Saposin (5576894) in Aedes aegypti

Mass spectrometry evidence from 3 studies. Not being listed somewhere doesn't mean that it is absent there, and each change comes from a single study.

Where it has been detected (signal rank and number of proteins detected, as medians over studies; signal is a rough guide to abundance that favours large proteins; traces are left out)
- Aag-2 cells (Aedes aegypti with Chikungunya virus)	#360 of 1300 (1 study)
- larva	#360 of 860 (1 study)
- Aag-2 cells	#470 of 1400 (1 study)
- testis (Aedes aegypti with Wolbachia pipientis)	#720 of 2400 (1 study)

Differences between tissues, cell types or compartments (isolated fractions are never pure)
- Aedes aegypti | early embryo vs testis | 6.1-fold lower (n=3)